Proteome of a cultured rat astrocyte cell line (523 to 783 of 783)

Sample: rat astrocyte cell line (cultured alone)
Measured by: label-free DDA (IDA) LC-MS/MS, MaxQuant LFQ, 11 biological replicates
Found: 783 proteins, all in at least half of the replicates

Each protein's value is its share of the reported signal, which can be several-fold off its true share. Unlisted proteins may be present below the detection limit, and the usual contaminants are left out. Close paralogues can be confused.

523. Ssb [P38656] — 0.026%
524. Cbr1 [P47727] — 0.026%, detected in 9 of 11
525. Echs1 [P14604] — 0.026%
526. Hnrnpc [G3V9R8] — 0.026%, detected in 10 of 11
527. Stt3a [B4F7C9] — 0.026%
528. Txndc17 [B0K010] — 0.026%, detected in 9 of 11
529. Rpl5 [P09895] — 0.026%
530. Psmc5 [P62198] — 0.026%, detected in 8 of 11
531. Vars1 [Q04462] — 0.026%
532. Poglut3 [Q566E5] — 0.026%, detected in 9 of 11
533. Akr7a2 [Q8CG45] — 0.026%
534. Ahcy [P10760] — 0.026%
535. Ptpa [B2RYQ2] — 0.026%
536. Parva [Q9HB97] — 0.026%
537. Ola1 [A0JPJ7] — 0.026%
538. Pon2 [Q6AXM8] — 0.026%
539. Nqo1 [P05982] — 0.026%
540. Kpna4 [Q56R17] — 0.026%
541. Plpp1 [O08564] — 0.026%, detected in 10 of 11
542. Sars1 [Q6P799] — 0.026%
543. Camk2d [P15791] — 0.025%, detected in 9 of 11
544. Mapk3 [P21708] — 0.025%, detected in 8 of 11
545. Ap2m1 [P84092] — 0.025%
546. Ssr1 [Q7TPJ0] — 0.025%, detected in 10 of 11
547. Esyt1 [Q9Z1X1] — 0.025%
548. Otub1 [B2RYG6] — 0.025%, detected in 8 of 11
549. Tsn [Q71SY3] — 0.025%, detected in 8 of 11
550. Dynlrb1 [P62628] — 0.025%, detected in 10 of 11
551. Fkbp10 [Q5U2V1] — 0.025%
552. Rtcb [Q6AYT3] — 0.025%, detected in 10 of 11
553. Rab5c [B0BNK1] — 0.025%
554. Psmc1 [P62193] — 0.025%
555. Ehd1 [Q641Z6] — 0.025%
556. Tmod3 [Q6AXW2] — 0.025%
557. Copz1 [D4A8T3] — 0.025%, detected in 10 of 11
558. Cdc37 [Q63692] — 0.025%, detected in 9 of 11
559. Eif1 [B0K008] — 0.025%
560. Ssr4 [Q07984] — 0.025%, detected in 10 of 11
561. Hsd17b12 [Q6P7R8] — 0.025%
562. Psmc4 [Q63570] — 0.025%, detected in 10 of 11
563. Dlst [Q01205] — 0.025%, detected in 10 of 11
564. Bst1 [Q63072] — 0.025%
565. Snrpd3 [M0R907] — 0.025%, detected in 9 of 11
566. Fermt2 [Q5XI19] — 0.025%
567. Eif4g1 [D4AD15] — 0.025%
568. Qars1 [Q66H61] — 0.025%, detected in 9 of 11
569. Atp6v1a [D4A133] — 0.024%, detected in 9 of 11
570. Dars1 [P15178] — 0.024%
571. Cyfip1 [D4A8H8] — 0.024%
572. Ostf1 [Q6P686] — 0.024%, detected in 9 of 11
573. Eif3a [Q1JU68] — 0.024%
574. Glg1 [Q62638] — 0.024%
575. Rsu1 [D4A8F2] — 0.024%
576. Psmc2 [Q63347] — 0.024%
577. Anxa11 [Q5XI77] — 0.024%
578. Ak3 [P29411] — 0.024%
579. Snx3 [Q5U211] — 0.024%, detected in 9 of 11
580. Uap1l1 [B5DEH4] — 0.024%
581. Rps28 [P62859] — 0.023%, detected in 6 of 11
582. Tars1 [Q5XHY5] — 0.023%, detected in 10 of 11
583. Anp32e [Q5XIE0] — 0.023%, detected in 8 of 11
584. G3bp1 [D3ZYS7] — 0.023%, detected in 9 of 11
585. Pdcd6 [G3V7W1] — 0.023%
586. Got1 [P13221] — 0.023%, detected in 10 of 11
587. Dnm1l [O35303] — 0.023%
588. Lima1 [F1LR10] — 0.023%, detected in 9 of 11
589. Gba [B2RYC9] — 0.023%, detected in 10 of 11
590. Rps11 [P62282] — 0.023%, detected in 10 of 11
591. Anxa7 [Q6IRJ7] — 0.023%
592. Dync1li2 [Q62698] — 0.023%
593. Gbp2 [Q63663] — 0.023%, detected in 7 of 11
594. Txndc12 [Q498E0] — 0.023%
595. Sh3bgrl3 [B2RZ27] — 0.023%, detected in 10 of 11
596. Hpcal1 [P62749] — 0.023%, detected in 9 of 11
597. Adss [D4AEP0] — 0.023%, detected in 9 of 11
598. Picalm [O55012] — 0.023%
599. Copb2 [O35142] — 0.023%, detected in 10 of 11
600. Kif5b [Q2PQA9] — 0.023%
601. H2ac18 [P0CC09] — 0.022%, detected in 8 of 11
602. Tpd52l2 [Q6PCT3] — 0.022%
603. Psmd1 [O88761] — 0.022%
604. Galk1 [Q5RKH2] — 0.022%
605. Rbbp4 [D4A250] — 0.022%, detected in 8 of 11
606. Decr1 [Q64591] — 0.022%, detected in 9 of 11
607. Pdha1 [P26284] — 0.022%, detected in 7 of 11
608. Cnpy2 [A0JN30] — 0.022%, detected in 9 of 11
609. Ehd4 [Q8R3Z7] — 0.022%
610. Pir [Q5M827] — 0.022%
611. Ctnnd1 [D3ZZZ9] — 0.022%
612. Dhx9 [D4A9D6] — 0.022%
613. Atp5f1d [P35434] — 0.022%, detected in 10 of 11
614. Vnn1 [Q4KLZ0] — 0.022%, detected in 10 of 11
615. Thbs1 [A0A0G2JV24] — 0.022%
616. Cttn [Q66HL2] — 0.022%
617. Hp1bp3 [Q6P747] — 0.021%
618. Lman2 [B0BNG3] — 0.021%, detected in 10 of 11
619. Esyt2 [D3ZJ32] — 0.021%
620. Mapk1 [P63086] — 0.021%, detected in 9 of 11
621. Septin9 [Q9QZR6] — 0.021%, detected in 9 of 11
622. Pck2 [F1LQJ7] — 0.021%, detected in 9 of 11
623. Slc3a2 [Q794F9] — 0.021%, detected in 10 of 11
624. Sec61g [B5DEL7] — 0.021%, detected in 10 of 11
625. Rps27 [Q71TY3] — 0.021%, detected in 10 of 11
626. Ezr [P31977] — 0.021%
627. Cyp1b1 [Q64678] — 0.021%
628. Akap2 [Q5U301] — 0.021%
629. Palld [P0C5E3] — 0.021%
630. Hadh [Q9WVK7] — 0.021%, detected in 10 of 11
631. Sec13 [Q5XFW8] — 0.021%, detected in 7 of 11
632. Ruvbl1 [P60123] — 0.021%, detected in 9 of 11
633. Serpinb9 [Q6AYF8] — 0.02%, detected in 9 of 11
634. Eif3c [B5DFC8] — 0.02%
635. Rpl26 [P12749] — 0.02%, detected in 9 of 11
636. Psmd5 [G3V8G2] — 0.02%
637. Eif2s2 [Q6P685] — 0.02%, detected in 9 of 11
638. Rpl19 [P84100] — 0.02%
639. Gnas [P63095] — 0.02%
640. Psma3 [P18422] — 0.02%
641. Stom [Q5XI04] — 0.02%
642. Dnpep [Q4V8H5] — 0.02%
643. Clta [P08081] — 0.02%, detected in 9 of 11
644. Khsrp [Q99PF5] — 0.02%, detected in 9 of 11
645. Rpl23a [P62752] — 0.02%, detected in 8 of 11
646. Caprin1 [Q5M9G3] — 0.02%, detected in 9 of 11
647. Mrc2 [Q4TU93] — 0.02%, detected in 9 of 11
648. Myo1d [Q63357] — 0.02%
649. Ndufs3 [D3ZG43] — 0.02%, detected in 10 of 11
650. Atl3 [Q0ZHH6] — 0.02%, detected in 8 of 11
651. Nap1l4 [Q5U2Z3] — 0.019%, detected in 9 of 11
652. Srsf1 [D4A9L2] — 0.019%, detected in 10 of 11
653. Rpl8 [P62919] — 0.019%
654. Pdcd5 [D4ADF5] — 0.019%
655. Crk [Q63768] — 0.019%, detected in 10 of 11
656. Dpy30 [Q8K3E7] — 0.019%
657. Pgrmc2 [Q5XIU9] — 0.019%
658. Hspa1b/Hspa1a [P0DMW1] — 0.019%
659. Psmd6 [Q6PCT9] — 0.019%, detected in 10 of 11
660. Asns [P49088] — 0.019%, detected in 9 of 11
661. Eif2s1 [P68101] — 0.019%, detected in 10 of 11
662. Snrpd1 [B2RZB7] — 0.019%
663. Atp5f1c [P35435] — 0.018%, detected in 8 of 11
664. Plod1 [Q63321] — 0.018%, detected in 9 of 11
665. Ldhb [P42123] — 0.018%, detected in 7 of 11
666. Blvrb [B5DF65] — 0.018%, detected in 8 of 11
667. LOC100912618 [D3ZFY8] — 0.018%, detected in 8 of 11
668. Arf4 [P61751] — 0.018%
669. Pfdn5 [B5DFN4] — 0.018%
670. Ero1a [Q8R4A1] — 0.018%, detected in 7 of 11
671. Btf3 [Q5U3Y8] — 0.018%, detected in 10 of 11
672. Uqcrc2 [P32551] — 0.018%, detected in 6 of 11
673. Cd151 [Q9QZA6] — 0.018%
674. Atp6v1b2 [P62815] — 0.018%, detected in 10 of 11
675. Dpp3 [O55096] — 0.018%, detected in 10 of 11
676. Yars1 [Q4KM49] — 0.017%, detected in 7 of 11
677. Utrn [G3V7L1] — 0.017%, detected in 8 of 11
678. Uchl3 [Q91Y78] — 0.017%, detected in 9 of 11
679. Blmh [P70645] — 0.017%, detected in 8 of 11
680. Lasp1 [Q99MZ8] — 0.017%, detected in 10 of 11
681. U2af2 [F2Z3T9] — 0.017%, detected in 8 of 11
682. Ufm1 [Q5BJP3] — 0.017%, detected in 8 of 11
683. Stmn1 [P13668] — 0.017%, detected in 8 of 11
684. Ipo7 [D4AE96] — 0.017%
685. Dynlt1 [Q9Z336] — 0.017%, detected in 7 of 11
686. Ipo9 [D4A857] — 0.017%, detected in 10 of 11
687. Sec61a1 [P61621] — 0.017%, detected in 9 of 11
688. Lman1 [A0A0G2JXC1] — 0.016%, detected in 6 of 11
689. Sord [P27867] — 0.016%, detected in 9 of 11
690. Sri [B0BNJ1] — 0.016%, detected in 7 of 11
691. Actr1b [B2RYJ7] — 0.016%, detected in 8 of 11
692. Prrc1 [Q3T1I4] — 0.016%, detected in 8 of 11
693. Atp5me [P29419] — 0.016%, detected in 6 of 11
694. Eif3e [Q641X8] — 0.016%, detected in 10 of 11
695. Impa1 [P97697] — 0.016%, detected in 7 of 11
696. Iah1 [Q711G3] — 0.016%, detected in 9 of 11
697. Ndufa13 [F1LZC5] — 0.016%, detected in 9 of 11
698. Sun2 [D3ZTT7] — 0.016%
699. Ddx17 [E9PT29] — 0.016%, detected in 7 of 11
700. Rdx [E9PT65] — 0.015%, detected in 10 of 11
701. Ptma [P06302] — 0.015%
702. Glod4 [Q5I0D1] — 0.015%, detected in 7 of 11
703. Dync1li1 [Q9QXU8] — 0.015%
704. Eif3l [G3V7G9] — 0.015%, detected in 8 of 11
705. Ndufv2 [P19234] — 0.015%, detected in 7 of 11
706. Prkar1a [P09456] — 0.015%, detected in 6 of 11
707. Lmcd1 [Q6AYF2] — 0.015%, detected in 10 of 11
708. Tom1 [Q5XI21] — 0.015%
709. Cyb5a [P00173] — 0.015%, detected in 8 of 11
710. Iars2 [A0A0G2K261] — 0.014%
711. Pcna [P04961] — 0.014%, detected in 6 of 11
712. Rps26 [P62856] — 0.014%, detected in 8 of 11
713. Sec24c [A0A0G2JZF0] — 0.014%, detected in 9 of 11
714. Hars [Q4QQV4] — 0.014%, detected in 6 of 11
715. Iars [F1LS86] — 0.014%, detected in 8 of 11
716. Cox7a2 [P35171] — 0.014%, detected in 7 of 11
717. Cat [P04762] — 0.014%, detected in 6 of 11
718. Tpd52 [A0A0G2K865] — 0.014%, detected in 8 of 11
719. Snx1 [Q99N27] — 0.014%, detected in 7 of 11
720. Tor1aip1 [Q5PQX1] — 0.014%, detected in 8 of 11
721. Ndufa4 [B2RZD6] — 0.014%, detected in 6 of 11
722. Acaa1a/Acaa1b [P21775] — 0.013%, detected in 7 of 11
723. Eif5 [Q07205] — 0.013%, detected in 9 of 11
724. Ogdh [Q5XI78] — 0.013%, detected in 6 of 11
725. Tfg [Q6AYR1] — 0.013%, detected in 7 of 11
726. Txnl1 [Q920J4] — 0.013%, detected in 8 of 11
727. Lrpap1 [Q99068] — 0.013%, detected in 6 of 11
728. Srsf2 [Q6PDU1] — 0.013%, detected in 8 of 11
729. Ak2 [P29410] — 0.012%, detected in 8 of 11
730. Rps23 [P62268] — 0.012%, detected in 8 of 11
731. Nit1 [Q7TQ94] — 0.012%, detected in 9 of 11
732. Gorasp2 [Q9R064] — 0.012%, detected in 9 of 11
733. Cdipt [P70500] — 0.012%, detected in 8 of 11
734. Dad1 [P61805] — 0.012%, detected in 6 of 11
735. Suclg1 [P13086] — 0.012%, detected in 6 of 11
736. Scarb2 [P27615] — 0.012%, detected in 6 of 11
737. Sfxn1 [Q63965] — 0.012%, detected in 6 of 11
738. Acadvl [Q5M9H2] — 0.012%, detected in 7 of 11
739. Ftl1/Ripor2 [P02793] — 0.012%, detected in 7 of 11
740. Inf2 [E9PT22] — 0.012%, detected in 9 of 11
741. Uso1 [P41542] — 0.012%, detected in 7 of 11
742. Eif4g2 [F1LN59] — 0.012%, detected in 8 of 11
743. Prkar2a [P12368] — 0.011%
744. Enpp3 [P97675] — 0.011%, detected in 8 of 11
745. Sf3b3 [E9PT66] — 0.011%, detected in 7 of 11
746. Flot2 [Q9Z2S9] — 0.011%, detected in 7 of 11
747. Cbx3 [Q5RJK5] — 0.011%, detected in 6 of 11
748. Tln2 [D3ZA84] — 0.011%, detected in 6 of 11
749. Sacm1l [Q9ES21] — 0.011%, detected in 7 of 11
750. Cndp2 [Q6Q0N1] — 0.011%, detected in 8 of 11
751. Slc25a12 [F1LX07] — 0.011%, detected in 9 of 11
752. Nedd8 [Q71UE8] — 0.01%, detected in 8 of 11
753. Rpl28 [P17702] — 0.01%, detected in 7 of 11
754. Cope [G3V8Q1] — 0.01%, detected in 6 of 11
755. Psmd12 [Q5XIC6] — 0.01%, detected in 6 of 11
756. Ndufa9 [Q5BK63] — 0.0098%, detected in 6 of 11
757. Tuba4a [Q5XIF6] — 0.0096%, detected in 6 of 11
758. Basp1 [A0A0G2K1L8] — 0.0096%, detected in 10 of 11
759. Vamp3 [P63025] — 0.0096%, detected in 6 of 11
760. Lpcat3 [Q5FVN0] — 0.0094%, detected in 6 of 11
761. Cyp51a1 [Q64654] — 0.0094%, detected in 6 of 11
762. Cpne3 [D3ZLA3] — 0.0093%, detected in 7 of 11
763. Reep5 [B2RZ37] — 0.0093%, detected in 7 of 11
764. Inpp1 [Q5RJK6] — 0.0089%, detected in 9 of 11
765. Ppp1r7 [Q5HZV9] — 0.0088%, detected in 6 of 11
766. Rpl18a [P62718] — 0.0088%, detected in 7 of 11
767. Sf3b1 [G3V7T6] — 0.0087%, detected in 6 of 11
768. Ybx3 [Q62764] — 0.0087%, detected in 7 of 11
769. Lnpep [P97629] — 0.0086%, detected in 7 of 11
770. Plcd1 [G3V9D1] — 0.0086%, detected in 6 of 11
771. Sae1 [Q6AXQ0] — 0.0078%, detected in 8 of 11
772. Ppfibp1 [A0A0G2K781] — 0.0078%, detected in 6 of 11
773. Eif3m [D3ZAZ0] — 0.0076%, detected in 6 of 11
774. Kank2 [D3ZD05] — 0.0075%, detected in 6 of 11
775. Ipo4 [D4A2D7] — 0.0074%, detected in 7 of 11
776. Api5 [B1WC49] — 0.007%, detected in 6 of 11
777. Arl1 [P61212] — 0.0066%, detected in 7 of 11
778. Actr10 [Q5M9F7] — 0.0065%, detected in 6 of 11
779. Diaph1 [F1M775] — 0.0061%, detected in 6 of 11
780. Ptpn9 [Q641Z2] — 0.0061%, detected in 6 of 11
781. Fhl3 [D3ZPF0] — 0.0057%, detected in 6 of 11
782. Sec61b [B2RZD1] — 0.0048%, detected in 6 of 11
783. Rap1gds1 [A0A0G2K1D2] — 0.0045%, detected in 6 of 11